**Oryctolagus cuniculus GOT2, Aspartate aminotransferase, mitochondrial [P12345]**

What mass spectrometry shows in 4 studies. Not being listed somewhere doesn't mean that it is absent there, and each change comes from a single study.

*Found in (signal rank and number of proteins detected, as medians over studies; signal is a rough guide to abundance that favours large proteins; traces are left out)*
- liver (Oryctolagus cuniculus with Rabbit haemorrhagic disease virus) — #15 of 1200 (1 study)
- heart left ventricle — #40 of 4300 (1 study)
- liver — #25 of 1100 (1 study)
- adipose-derived mesenchymal stem cells — #630 of 1800 (1 study)

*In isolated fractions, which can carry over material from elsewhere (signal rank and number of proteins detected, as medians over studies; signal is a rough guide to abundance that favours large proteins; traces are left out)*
- sperm, membranes — #200 of 680 (1 study)